Title: PA2728 (Uncharacterized protein) in Pseudomonas aeruginosa

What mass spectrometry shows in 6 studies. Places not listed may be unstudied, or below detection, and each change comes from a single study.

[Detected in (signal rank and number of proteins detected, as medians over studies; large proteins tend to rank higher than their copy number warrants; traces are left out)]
• cultured cells	no. 1900 of 3800 (5 studies, 1800 to 2900)
• cultured cells (Pseudomonas aeruginosa with Pseudomonas phage phiKZ)	no. 1900 of 3300 (1 study)
• cultured cells (Pseudomonas aeruginosa with Pseudomonas phage WCHPA-P1)	no. 2200 of 3400 (1 study)

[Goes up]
• carbenicillin (4 h) vs untreated 4 h control [Pseudomonas aeruginosa clinical isolate LESB58 grown in cation-adjusted Mueller-Hinton broth]: 3.5x (n=4)

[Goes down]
• hydrogen peroxide (2 h) vs untreated 2 h control [Pseudomonas aeruginosa clinical isolate LESB58 grown in cation-adjusted Mueller-Hinton broth]: 5.3x (n=4)